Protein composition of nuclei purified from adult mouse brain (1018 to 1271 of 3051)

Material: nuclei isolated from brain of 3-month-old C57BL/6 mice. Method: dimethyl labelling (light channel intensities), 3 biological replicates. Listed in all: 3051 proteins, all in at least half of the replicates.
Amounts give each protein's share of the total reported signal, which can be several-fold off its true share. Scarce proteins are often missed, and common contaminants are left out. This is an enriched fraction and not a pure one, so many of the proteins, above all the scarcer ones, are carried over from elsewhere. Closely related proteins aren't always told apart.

| rank | symbol | protein | share (ppm) | seen in | usual location |
| --- | --- | --- | --- | --- | --- |
| 1018 | S100b | Protein S100-B | 68 | 3/3 | cytoplasm and nucleus |
| 1019 | Ogdhl | 2-oxoglutarate dehydrogenase-like, mitochondrial | 68 | 3/3 |  |
| 1020 | Pfn2 | Profilin-2 | 67 | 3/3 | cytoplasm and cytoskeleton |
| 1021 | Fam120b | Constitutive coactivator of peroxisome proliferator-activated receptor gamma | 67 | 3/3 | nucleus |
| 1022 | Top2b | DNA topoisomerase 2-beta | 67 | 3/3 | nucleus and nucleolus |
| 1023 | Uqcrfs1 | Cytochrome b-c1 complex subunit Rieske, mitochondrial | 67 | 3/3 | mitochondrion |
| 1024 | Cplx2 | Complexin-2 | 67 | 3/3 | cytoplasm and cytosol |
| 1025 | Ints1 | Integrator complex subunit 1 | 66 | 3/3 | nucleus |
| 1026 | Tasor | Protein TASOR | 66 | 3/3 | nucleus and chromosome |
| 1027 | Qki | KH domain-containing RNA-binding protein QKI | 66 | 3/3 | cytoplasm and nucleus |
| 1028 | Nrf1 | Nuclear respiratory factor 1 | 66 | 3/3 | nucleus |
| 1029 | Rsrc1 | Serine/Arginine-related protein 53 | 66 | 3/3 | nucleus and cytoplasm |
| 1030 | Pum1 | Pumilio homolog 1 | 66 | 3/3 | cytoplasm and p-body |
| 1031 | Atp6v0c | V-type proton ATPase 16 kDa proteolipid subunit c | 65 | 3/3 | cytoplasmic vesicle and clathrin-coated vesicle membrane |
| 1032 | Aimp1 | Aminoacyl tRNA synthase complex-interacting multifunctional protein 1 | 65 | 3/3 | nucleus and cytoplasm |
| 1033 | Cct7 | T-complex protein 1 subunit eta | 65 | 3/3 | cytoplasm |
| 1034 | Med23 | Mediator of RNA polymerase II transcription subunit 23 | 65 | 3/3 | nucleus |
| 1035 | Znf385a | Zinc finger protein 385A | 65 | 3/3 | cytoplasm and nucleus |
| 1036 | Mnat1 | CDK-activating kinase assembly factor MAT1 | 64 | 3/3 | nucleus |
| 1037 | Aldh2 | Aldehyde dehydrogenase, mitochondrial | 64 | 3/3 | mitochondrion |
| 1038 | Fxr2 | RNA-binding protein FXR2 | 64 | 3/3 | cytoplasm and cytoplasmic ribonucleoprotein granule |
| 1039 | Usp7 | Ubiquitin carboxyl-terminal hydrolase 7 | 64 | 3/3 | nucleus and cytoplasm |
| 1040 | Ints11 | Integrator complex subunit 11 | 64 | 3/3 | nucleus and cytoplasm |
| 1041 | Smndc1 | Survival of motor neuron-related-splicing factor 30 | 64 | 3/3 | nucleus and cajal body |
| 1042 | Nip7 | 60S ribosome subunit biogenesis protein NIP7 homolog | 64 | 2/3 | nucleus and nucleolus |
| 1043 | Mars1 | Methionine--tRNA ligase, cytoplasmic | 64 | 3/3 | cytoplasm and cytosol |
| 1044 | Dguok | Deoxyguanosine kinase, mitochondrial | 64 | 2/3 | mitochondrion and cytoplasm |
| 1045 | Ptpa | Serine/threonine-protein phosphatase 2A activator | 64 | 3/3 | cytoplasm and nucleus |
| 1046 | Pcif1 | mRNA (2'-O-methyladenosine-N(6)-)-methyltransferase | 64 | 3/3 | nucleus |
| 1047 | Lrpap1 | Alpha-2-macroglobulin receptor-associated protein | 64 | 3/3 | rough endoplasmic reticulum lumen and endoplasmic reticulum |
| 1048 | Atp2b2 | Plasma membrane calcium-transporting ATPase 2 | 64 | 3/3 | cell membrane and apical cell membrane |
| 1049 | Ehmt1 | Histone-lysine N-methyltransferase EHMT1 | 64 | 3/3 | nucleus and chromosome |
| 1050 | Nup188 | Nucleoporin NUP188 | 64 | 3/3 | nucleus and nuclear pore complex |
| 1051 | Col1a1 | Collagen alpha-1(I) chain | 64 | 2/3 | secreted and extracellular space |
| 1052 | Scfd1 | Sec1 family domain-containing protein 1 | 64 | 3/3 | cytoplasm and endoplasmic reticulum |
| 1053 | Xpo5 | Exportin-5 | 63 | 3/3 | nucleus and cytoplasm |
| 1054 | Usp10 | Ubiquitin carboxyl-terminal hydrolase 10 | 63 | 3/3 | cytoplasm and nucleus |
| 1055 | Amph | Amphiphysin | 63 | 3/3 | cytoplasmic vesicle and secretory vesicle |
| 1056 | Ndufs8 | NADH dehydrogenase [ubiquinone] iron-sulfur protein 8, mitochondrial | 63 | 3/3 | mitochondrion |
| 1057 | Cox6a1 | Cytochrome c oxidase subunit 6A1, mitochondrial | 63 | 3/3 | mitochondrion |
| 1058 | Uba2 | SUMO-activating enzyme subunit 2 | 63 | 3/3 | cytoplasm and nucleus |
| 1059 | Mia3 | Transport and Golgi organization protein 1 homolog | 62 | 3/3 | endoplasmic reticulum |
| 1060 | Cltb | Clathrin light chain B | 62 | 2/3 | cytoplasmic vesicle membrane and membrane |
| 1061 | Dnajb11 | DnaJ homolog subfamily B member 11 | 62 | 3/3 | endoplasmic reticulum |
| 1062 | Ssr4 | Translocon-associated protein subunit delta | 62 | 3/3 | endoplasmic reticulum |
| 1063 | Tmx3 | Protein disulfide-isomerase TMX3 | 62 | 3/3 | endoplasmic reticulum |
| 1064 | Golga4 | Golgin subfamily A member 4 | 62 | 3/3 | cytoplasm and Golgi |
| 1065 | Slc1a2 | Excitatory amino acid transporter 2 | 61 | 3/3 | cell membrane |
| 1066 | Hsd17b10 | 3-hydroxyacyl-CoA dehydrogenase type-2 | 61 | 3/3 |  |
| 1067 | Celf6 | CUGBP Elav-like family member 6 | 61 | 3/3 | nucleus and cytoplasm |
| 1068 | Hmbox1 | Homeobox-containing protein 1 | 61 | 2/3 | nucleus and cytoplasm |
| 1069 | Nucks1 | Nuclear ubiquitous casein and cyclin-dependent kinase substrate 1 | 61 | 3/3 | nucleus and chromosome |
| 1070 | Rnf20 | E3 ubiquitin-protein ligase BRE1A | 61 | 3/3 | nucleus |
| 1071 | Rps6ka5 | Ribosomal protein S6 kinase alpha-5 | 61 | 3/3 | nucleus |
| 1072 | Rcor1 | REST corepressor 1 | 61 | 3/3 | nucleus |
| 1073 | Prkar1b | cAMP-dependent protein kinase type I-beta regulatory subunit | 60 | 3/3 | cell membrane |
| 1074 | Eif4h | Eukaryotic translation initiation factor 4H | 60 | 3/3 | cytoplasm and perinuclear region |
| 1075 | Hacd3 | Very-long-chain (3R)-3-hydroxyacyl-CoA dehydratase 3 | 60 | 3/3 | endoplasmic reticulum |
| 1076 | Dhx30 | ATP-dependent RNA helicase DHX30 | 60 | 3/3 | cytoplasm and mitochondrion |
| 1077 | Nup42 | Nucleoporin NUP42 | 60 | 2/3 | nucleus and nuclear pore complex |
| 1078 | Nol4 | Nucleolar protein 4 | 60 | 2/3 | nucleus and nucleolus |
| 1079 | Hibadh | 3-hydroxyisobutyrate dehydrogenase, mitochondrial | 60 | 3/3 | mitochondrion |
| 1080 | Ubl5 | Ubiquitin-like protein 5 | 60 | 3/3 | cytoplasm and nucleus |
| 1081 | Atxn2l | Ataxin-2-like protein | 60 | 3/3 | membrane and cytoplasm |
| 1082 | Nipsnap1 | Protein NipSnap homolog 1 | 60 | 3/3 | mitochondrion |
| 1083 | Tmed9 | Transmembrane emp24 domain-containing protein 9 | 59 | 3/3 | endoplasmic reticulum and Golgi |
| 1084 | Atp6v1f | V-type proton ATPase subunit F | 59 | 3/3 | cytoplasmic vesicle and secretory vesicle |
| 1085 | Nelfcd | Negative elongation factor D | 59 | 3/3 | nucleus |
| 1086 | Srp72 | Signal recognition particle subunit SRP72 | 59 | 3/3 |  |
| 1087 | Nacc2 | Nucleus accumbens-associated protein 2 | 59 | 3/3 | nucleus |
| 1088 | Ak1 | Adenylate kinase isoenzyme 1 | 59 | 3/3 | cytoplasm |
| 1089 | Tbr1 | T-box brain protein 1 | 58 | 3/3 | nucleus |
| 1090 | Map1lc3a | Microtubule-associated protein 1 light chain 3 alpha | 58 | 3/3 | endomembrane system and cytoplasmic vesicle |
| 1091 | Arid2 | AT-rich interactive domain-containing protein 2 | 58 | 3/3 | nucleus |
| 1092 | Chd5 | Chromodomain helicase DNA binding protein 5 | 58 | 3/3 |  |
| 1093 | Ppil3 | Peptidyl-prolyl cis-trans isomerase-like 3 | 58 | 3/3 |  |
| 1094 | Gnas | Guanine nucleotide-binding protein G(s) subunit alpha isoforms short | 58 | 3/3 | cell membrane |
| 1095 | Gtf3c4 | General transcription factor 3C polypeptide 4 | 58 | 3/3 | nucleus |
| 1096 | Bacc1 | BPTF-associated chromatin complex component 1 | 58 | 3/3 | nucleus |
| 1097 | Mtdh | Protein LYRIC | 57 | 3/3 | endoplasmic reticulum and nucleus |
| 1098 | Inip | SOSS complex subunit C | 57 | 3/3 | nucleus |
| 1099 | Cct5 | T-complex protein 1 subunit epsilon | 57 | 3/3 | cytoplasm and cytoskeleton |
| 1100 | Tpt1 | Translationally-controlled tumor protein | 57 | 3/3 | cytoplasm |
| 1101 | Eif3k | Eukaryotic translation initiation factor 3 subunit K | 57 | 3/3 | nucleus and cytoplasm |
| 1102 | Timm13 | Mitochondrial import inner membrane translocase subunit Tim13 | 57 | 3/3 | mitochondrion |
| 1103 | Anp32b | Acidic leucine-rich nuclear phosphoprotein 32 family member B | 56 | 3/3 | nucleus |
| 1104 | Ss18l1 | Calcium-responsive transactivator | 56 | 2/3 | nucleus and chromosome |
| 1105 | Eif4g2 | Eukaryotic translation initiation factor 4 gamma 2 | 56 | 3/3 |  |
| 1106 | Por | NADPH--cytochrome P450 reductase | 56 | 3/3 | endoplasmic reticulum |
| 1107 | Zc3h6 | Zinc finger CCCH domain-containing protein 6 | 56 | 3/3 |  |
| 1108 | Sart3 | Spliceosome associated factor 3, U4/U6 recycling protein | 55 | 3/3 | nucleus and nucleoplasm |
| 1109 | Calu | Calumenin | 55 | 3/3 | endoplasmic reticulum and Golgi |
| 1110 | Tcf4 | Transcription factor 4 | 55 | 3/3 | nucleus |
| 1111 | Actn4 | Alpha-actinin-4 | 55 | 3/3 | nucleus and cytoplasm |
| 1112 | Brms1l | Breast cancer metastasis-suppressor 1-like protein | 55 | 3/3 | nucleus |
| 1113 | Cpsf4 | Cleavage and polyadenylation specificity factor subunit 4 | 55 | 3/3 | nucleus |
| 1114 | Dhx36 | ATP-dependent DNA/RNA helicase DHX36 | 55 | 3/3 | nucleus and cytoplasm |
| 1115 | Atp5mf | ATP synthase F(0) complex subunit f, mitochondrial | 55 | 3/3 | mitochondrion |
| 1116 | Clta | Clathrin light chain | 54 | 3/3 |  |
| 1117 | Acsl6 | Long-chain-fatty-acid--CoA ligase 6 | 54 | 3/3 | mitochondrion and peroxisome |
| 1118 | Atp6v1h | V-type proton ATPase subunit H | 54 | 3/3 | cytoplasmic vesicle and clathrin-coated vesicle membrane |
| 1119 | Mthfd1l | Monofunctional C1-tetrahydrofolate synthase, mitochondrial | 54 | 3/3 | mitochondrion |
| 1120 | St13 | Hsc70-interacting protein | 54 | 2/3 | cytoplasm |
| 1121 | Eif5 | Eukaryotic translation initiation factor 5 | 54 | 3/3 | cytoplasm |
| 1122 | Ddx3y | ATP-dependent RNA helicase DDX3Y | 54 | 3/3 | cytoplasm and nucleus |
| 1123 | Hpcal1 | Hippocalcin-like protein 1 | 54 | 3/3 | membrane |
| 1124 | Gripap1 | GRIP1-associated protein 1 | 54 | 3/3 | early endosome membrane and recycling endosome membrane |
| 1125 | Dctn1 | Dynactin subunit 1 | 54 | 3/3 | cytoplasm and cytoskeleton |
| 1126 | Cadm3 | Cell adhesion molecule 3 | 53 | 3/3 | cell membrane and cell junction |
| 1127 | Aimp2 | Aminoacyl tRNA synthase complex-interacting multifunctional protein 2 | 53 | 3/3 | cytoplasm and cytosol |
| 1128 | Armc6 | Armadillo repeat-containing protein 6 | 53 | 3/3 |  |
| 1129 | Pfn1 | Profilin-1 | 53 | 3/3 | cytoplasm and cytoskeleton |
| 1130 | Gstp1/Gstp2 | Glutathione S-transferase P 1 | 53 | 3/3 | cytoplasm and mitochondrion |
| 1131 | Cbln1 | Cerebellin-1 | 53 | 3/3 | secreted and postsynaptic cell membrane |
| 1132 | Camkv | CaM kinase-like vesicle-associated protein | 53 | 3/3 | cell membrane and cytoplasmic vesicle membrane |
| 1133 | Sec23a | Protein transport protein Sec23A | 53 | 3/3 | cytoplasmic vesicle and copii-coated vesicle membrane |
| 1134 | Ep400 | E1A-binding protein p400 | 53 | 3/3 | nucleus |
| 1135 | Bag5 | BAG family molecular chaperone regulator 5 | 53 | 3/3 |  |
| 1136 | Lars1 | Leucine--tRNA ligase, cytoplasmic | 53 | 3/3 | cytoplasm |
| 1137 | Sacm1l | Phosphatidylinositol-3-phosphatase SAC1 | 53 | 3/3 | endoplasmic reticulum and Golgi |
| 1138 | Pcid2 | PCI domain-containing protein 2 | 52 | 3/3 | cytoplasm and nucleus |
| 1139 | Ccdc47 | PAT complex subunit CCDC47 | 52 | 3/3 | endoplasmic reticulum and rough endoplasmic reticulum membrane |
| 1140 | Gorasp2 | Golgi reassembly-stacking protein 2 | 52 | 3/3 | Golgi and endoplasmic reticulum |
| 1141 | Farsa | Phenylalanine--tRNA ligase alpha subunit | 52 | 3/3 | cytoplasm |
| 1142 | Srp68 | Signal recognition particle subunit SRP68 | 52 | 3/3 | cytoplasm and nucleus |
| 1143 | Capzb | F-actin-capping protein subunit beta | 52 | 3/3 | cytoplasm and cytoskeleton |
| 1144 | Vcan | Versican core protein | 52 | 3/3 | secreted and extracellular space |
| 1145 | Pygb | Glycogen phosphorylase, brain form | 52 | 3/3 |  |
| 1146 | Uchl5 | Ubiquitin carboxyl-terminal hydrolase isozyme L5 | 51 | 3/3 | cytoplasm and nucleus |
| 1147 | Eif5b | Eukaryotic translation initiation factor 5B | 51 | 3/3 | cytoplasm |
| 1148 | Brd2 | Bromodomain-containing protein 2 | 51 | 2/3 | nucleus and chromosome |
| 1149 | Atp6ap1 | V-type proton ATPase subunit S1 | 51 | 3/3 | endoplasmic reticulum and cytoplasmic vesicle |
| 1150 | Ahctf1 | Protein ELYS | 51 | 3/3 | chromosome and centromere |
| 1151 | Snrnp27 | U4/U6.U5 small nuclear ribonucleoprotein 27 kDa protein | 51 | 3/3 | nucleus |
| 1152 | Cyfip2 | Cytoplasmic FMR1-interacting protein 2 | 51 | 3/3 | cytoplasm and nucleus |
| 1153 | Iars1 | Isoleucine--tRNA ligase, cytoplasmic | 51 | 3/3 | cytoplasm and cytosol |
| 1154 | Psma5 | Proteasome subunit alpha type-5 | 51 | 3/3 | cytoplasm and nucleus |
| 1155 | Zmym2 | Zinc finger MYM-type protein 2 | 50 | 3/3 | nucleus |
| 1156 | Smc1b | Structural maintenance of chromosomes protein 1B | 50 | 3/3 | nucleus and chromosome |
| 1157 | Mrpl12 | Large ribosomal subunit protein bL12m | 50 | 3/3 | mitochondrion |
| 1158 | Ssr1 | Translocon-associated protein subunit alpha | 50 | 3/3 |  |
| 1159 | Acadvl | Very long-chain specific acyl-CoA dehydrogenase, mitochondrial | 50 | 3/3 | mitochondrion |
| 1160 | Ank2 | Ankyrin-2 | 50 | 3/3 | cytoplasm and cytoskeleton |
| 1161 | Ccdc12 | Coiled-coil domain-containing protein 12 | 50 | 3/3 |  |
| 1162 | Zmat2 | Zinc finger matrin-type protein 2 | 50 | 3/3 | nucleus |
| 1163 | Anxa5 | Annexin A5 | 50 | 3/3 |  |
| 1164 | Eif3j1/Eif3j2 | Eukaryotic translation initiation factor 3 subunit J-A | 50 | 2/3 | cytoplasm |
| 1165 | Prkacb | cAMP-dependent protein kinase catalytic subunit beta | 50 | 3/3 | cytoplasm and cell membrane |
| 1166 | Prkar2b | cAMP-dependent protein kinase type II-beta regulatory subunit | 50 | 3/3 | cytoplasm and cell membrane |
| 1167 | Ugt8 | 2-hydroxyacylsphingosine 1-beta-galactosyltransferase | 49 | 3/3 | membrane and endoplasmic reticulum |
| 1168 | Snap25 | Synaptosomal-associated protein 25 | 49 | 3/3 | cytoplasm and perinuclear region |
| 1169 | Rab7a | Ras-related protein Rab-7a | 49 | 3/3 | cytoplasmic vesicle and phagosome membrane |
| 1170 | Rtl5 | Retrotransposon Gag-like protein 5 | 49 | 3/3 |  |
| 1171 | Mepce | 7SK snRNA methylphosphate capping enzyme | 48 | 3/3 | nucleus |
| 1172 | Sin3b | Paired amphipathic helix protein Sin3b | 48 | 3/3 | nucleus |
| 1173 | Ranbp1 | Ran-specific GTPase-activating protein | 48 | 3/3 |  |
| 1174 | Me1 | NADP-dependent malic enzyme | 48 | 2/3 | cytoplasm |
| 1175 | Ndufa12 | NADH dehydrogenase [ubiquinone] 1 alpha subcomplex subunit 12 | 48 | 2/3 | mitochondrion |
| 1176 | Fis1 | Mitochondrial fission 1 protein | 48 | 3/3 | mitochondrion and peroxisome |
| 1177 | Nhp2 | H/ACA ribonucleoprotein complex subunit 2 | 48 | 3/3 | nucleus and nucleolus |
| 1178 | Nudt16l1 | Tudor-interacting repair regulator protein | 48 | 3/3 | nucleus |
| 1179 | Sel1l | Protein sel-1 homolog 1 | 48 | 3/3 | endoplasmic reticulum |
| 1180 | Gdi2 | Rab GDP dissociation inhibitor beta | 48 | 3/3 | cytoplasm and membrane |
| 1181 | Meaf6 | Chromatin modification-related protein MEAF6 | 48 | 2/3 | nucleus and nucleolus |
| 1182 | Ahdc1 | Transcription factor Gibbin | 48 | 3/3 | nucleus and chromosome |
| 1183 | Eif1ax/Eif1a | Eukaryotic translation initiation factor 1A, X-chromosomal | 48 | 2/3 | cytoplasm |
| 1184 | Farsb | Phenylalanine--tRNA ligase beta subunit | 47 | 3/3 | cytoplasm |
| 1185 | Vps35 | Vacuolar protein sorting-associated protein 35 | 47 | 2/3 | cytoplasm and membrane |
| 1186 | Psmd2 | 26S proteasome non-ATPase regulatory subunit 2 | 47 | 3/3 |  |
| 1187 | Nfyc | Nuclear transcription factor Y subunit gamma | 47 | 3/3 | nucleus |
| 1188 | Phyhip | Phytanoyl-CoA hydroxylase-interacting protein | 47 | 3/3 |  |
| 1189 | Cwc27 | Spliceosome-associated protein CWC27 homolog | 47 | 3/3 | nucleus |
| 1190 | Chd3 | Chromodomain helicase DNA binding protein 3 | 46 | 2/3 |  |
| 1191 | Smg1 | Serine/threonine-protein kinase SMG1 | 46 | 2/3 | nucleus and cytoplasm |
| 1192 | Iars2 | Isoleucine--tRNA ligase, mitochondrial | 46 | 3/3 | mitochondrion |
| 1193 | Prrc2c | Protein PRRC2C | 46 | 2/3 | cytoplasm and stress granule |
| 1194 | Cyb5r3 | NADH-cytochrome b5 reductase 3 | 46 | 3/3 | endoplasmic reticulum and mitochondrion |
| 1195 | Fkbp2 | Peptidyl-prolyl cis-trans isomerase FKBP2 | 46 | 3/3 | endoplasmic reticulum |
| 1196 | Sirt2 | NAD-dependent protein deacetylase sirtuin-2 | 45 | 2/3 | nucleus and cytoplasm |
| 1197 | Gtf2b | Transcription initiation factor IIB | 45 | 3/3 | nucleus and chromosome |
| 1198 | Emc8 | ER membrane protein complex subunit 8 | 45 | 3/3 | endoplasmic reticulum |
| 1199 | Edf1 | Endothelial differentiation-related factor 1 | 45 | 3/3 | cytoplasm and nucleus |
| 1200 | Dus3l | tRNA-dihydrouridine(47) synthase [NAD(P)(+)]-like | 45 | 3/3 |  |
| 1201 | Qrich1 | Transcriptional regulator QRICH1 | 45 | 3/3 | nucleus and cytoplasm |
| 1202 | Ythdf1 | YTH domain-containing family protein 1 | 45 | 3/3 | cytoplasm and p-body |
| 1203 | Ppp2ca/Ppp2cb | Serine/threonine-protein phosphatase 2A catalytic subunit alpha isoform | 45 | 3/3 | cytoplasm and nucleus |
| 1204 | Nat10 | RNA cytidine acetyltransferase | 44 | 3/3 | nucleus and nucleolus |
| 1205 | Hmox2 | Heme oxygenase 2 | 44 | 3/3 | microsome membrane and endoplasmic reticulum |
| 1206 | Cox6b1 | Cytochrome c oxidase subunit 6B1 | 44 | 2/3 | mitochondrion |
| 1207 | Fam168a | Protein FAM168A | 44 | 3/3 |  |
| 1208 | Sri | Sorcin | 44 | 3/3 | cytoplasm and sarcoplasmic reticulum membrane |
| 1209 | Hook3 | Protein Hook homolog 3 | 44 | 3/3 | cytoplasm and cytoskeleton |
| 1210 | Syp | Synaptophysin | 44 | 3/3 | cytoplasmic vesicle and secretory vesicle |
| 1211 | Rars1 | Arginine--tRNA ligase, cytoplasmic | 44 | 3/3 | cytoplasm and cytosol |
| 1212 | Septin3 | Neuronal-specific septin-3 | 44 | 3/3 | cytoplasm and cytoskeleton |
| 1213 | Gpm6a | Neuronal membrane glycoprotein M6-a | 43 | 2/3 | cell membrane and cell projection |
| 1214 | Eif4g3 | Eukaryotic translation initiation factor 4 gamma 3 | 43 | 3/3 |  |
| 1215 | Nop10 | H/ACA ribonucleoprotein complex subunit 3 | 43 | 3/3 | nucleus and nucleolus |
| 1216 | Dhx8 | ATP-dependent RNA helicase DHX8 | 43 | 3/3 | nucleus |
| 1217 | Psmb6 | Proteasome subunit beta type-6 | 43 | 3/3 | cytoplasm and nucleus |
| 1218 | Cand1 | Cullin-associated NEDD8-dissociated protein 1 | 43 | 3/3 | cytoplasm and nucleus |
| 1219 | Atp6v0a1 | V-type proton ATPase 116 kDa subunit a 1 | 43 | 3/3 | cytoplasmic vesicle and clathrin-coated vesicle membrane |
| 1220 | Cat | Catalase | 43 | 3/3 | peroxisome |
| 1221 | Taf5 | Transcription initiation factor TFIID subunit 5 | 43 | 3/3 | nucleus |
| 1222 | Ambra1 | Activating molecule in BECN1-regulated autophagy protein 1 | 43 | 3/3 | endoplasmic reticulum and cytoplasm |
| 1223 | Hsbp1 | Heat shock factor-binding protein 1 | 43 | 3/3 | nucleus |
| 1224 | Tia1 | Cytotoxic granule associated RNA binding protein TIA1 | 43 | 3/3 | nucleus and cytoplasm |
| 1225 | Otub1 | Ubiquitin thioesterase OTUB1 | 43 | 3/3 | cytoplasm |
| 1226 | Psmb1 | Proteasome subunit beta type-1 | 42 | 3/3 | cytoplasm and nucleus |
| 1227 | Gnl3 | Guanine nucleotide-binding protein-like 3 | 42 | 3/3 | nucleus and nucleolus |
| 1228 | Arf1/Arf3/Arf2 | ADP-ribosylation factor 1 | 42 | 3/3 | Golgi and synapse |
| 1229 | Ndufa6 | NADH dehydrogenase [ubiquinone] 1 alpha subcomplex subunit 6 | 42 | 3/3 | mitochondrion |
| 1230 | Prmt1 | Protein arginine N-methyltransferase 1 | 42 | 3/3 | nucleus and nucleoplasm |
| 1231 | Znf385b | Zinc finger protein 385B | 42 | 3/3 | nucleus |
| 1232 | Brd7 | Bromodomain-containing protein 7 | 42 | 2/3 | nucleus and chromosome |
| 1233 | 2410002F23Rik | RIKEN cDNA 2410002F23 gene | 42 | 3/3 |  |
| 1234 | Eci1 | Enoyl-CoA delta isomerase 1, mitochondrial | 41 | 2/3 | mitochondrion |
| 1235 | Gmps | GMP synthase [glutamine-hydrolyzing] | 41 | 3/3 | cytoplasm and cytosol |
| 1236 | Ndufa8 | NADH dehydrogenase [ubiquinone] 1 alpha subcomplex subunit 8 | 41 | 3/3 | mitochondrion |
| 1237 | Fxr1 | RNA-binding protein FXR1 | 41 | 3/3 | cytoplasm and cytoplasmic ribonucleoprotein granule |
| 1238 | Phc2 | Polyhomeotic-like protein 2 | 41 | 3/3 | nucleus |
| 1239 | Il33 | Interleukin-33 | 41 | 3/3 | nucleus and chromosome |
| 1240 | Gmeb2 | Glucocorticoid modulatory element-binding protein 2 | 41 | 3/3 | nucleus and cytoplasm |
| 1241 | Tmx4 | Thioredoxin-related transmembrane protein 4 | 41 | 3/3 | nucleus and endoplasmic reticulum |
| 1242 | Epb41l1 | Band 4.1-like protein 1 | 41 | 3/3 | cytoplasm and cytoskeleton |
| 1243 | Hmgcl | Hydroxymethylglutaryl-CoA lyase, mitochondrial | 41 | 3/3 | mitochondrion and peroxisome |
| 1244 | Ndufv2 | NADH dehydrogenase [ubiquinone] flavoprotein 2, mitochondrial | 41 | 3/3 | mitochondrion |
| 1245 | Suds3 | Sin3 histone deacetylase corepressor complex component SDS3 | 41 | 3/3 | nucleus |
| 1246 | Taf9 | Transcription initiation factor TFIID subunit 9 | 41 | 3/3 | nucleus |
| 1247 | Pea15 | Astrocytic phosphoprotein PEA-15 | 41 | 3/3 | cytoplasm |
| 1248 | Dpf2 | Zinc finger protein ubi-d4 | 41 | 3/3 | nucleus and cytoplasm |
| 1249 | Ndufb1 | NADH dehydrogenase [ubiquinone] 1 beta subcomplex subunit 1 | 40 | 2/3 | mitochondrion |
| 1250 | Gtpbp4 | GTP-binding protein 4 | 40 | 2/3 | nucleus and nucleolus |
| 1251 | Atp1a2 | Sodium/potassium-transporting ATPase subunit alpha-2 | 40 | 3/3 | membrane and cell membrane |
| 1252 | Ybx1 | Y-box-binding protein 1 | 40 | 3/3 | cytoplasm and nucleus |
| 1253 | Hspa13 | Heat shock 70 kDa protein 13 | 40 | 3/3 | microsome and endoplasmic reticulum |
| 1254 | Nabp2 | SOSS complex subunit B1 | 40 | 3/3 | nucleus |
| 1255 | Ctif | CBP80/20-dependent translation initiation factor | 40 | 3/3 | cytoplasm and perinuclear region |
| 1256 | Tex10 | Testis-expressed protein 10 | 40 | 3/3 | nucleus and nucleolus |
| 1257 | Dync1li1 | Cytoplasmic dynein 1 light intermediate chain 1 | 40 | 3/3 | cytoplasm and chromosome |
| 1258 | Ndufb10 | NADH dehydrogenase [ubiquinone] 1 beta subcomplex subunit 10 | 40 | 3/3 | mitochondrion |
| 1259 | Rbm27 | RNA-binding protein 27 | 40 | 3/3 | cytoplasm and nucleus |
| 1260 | Nsun2 | RNA cytosine C(5)-methyltransferase NSUN2 | 40 | 3/3 | nucleus and nucleolus |
| 1261 | Prepl | Prolyl endopeptidase-like | 40 | 2/3 | cytoplasm and cytosol |
| 1262 | Atp6v1c1 | V-type proton ATPase subunit C 1 | 40 | 3/3 | cytoplasmic vesicle and secretory vesicle |
| 1263 | Scaf8 | SR-related and CTD-associated factor 8 | 40 | 3/3 | nucleus |
| 1264 | Med4 | Mediator of RNA polymerase II transcription subunit 4 | 40 | 3/3 | nucleus |
| 1265 | Tagln3 | Transgelin-3 | 40 | 3/3 |  |
| 1266 | Coro1a | Coronin-1A | 40 | 3/3 | cytoplasm and cytoskeleton |
| 1267 | Taf10 | Transcription initiation factor TFIID subunit 10 | 40 | 3/3 | nucleus |
| 1268 | Cbr1 | Carbonyl reductase [NADPH] 1 | 39 | 3/3 | cytoplasm |
| 1269 | Nol6 | Nucleolar protein 6 | 39 | 3/3 | nucleus and nucleolus |
| 1270 | Marcks | Myristoylated alanine-rich C-kinase substrate | 39 | 2/3 | cell membrane and cytoplasm |
| 1271 | Mtx2 | Metaxin-2 | 39 | 3/3 | mitochondrion |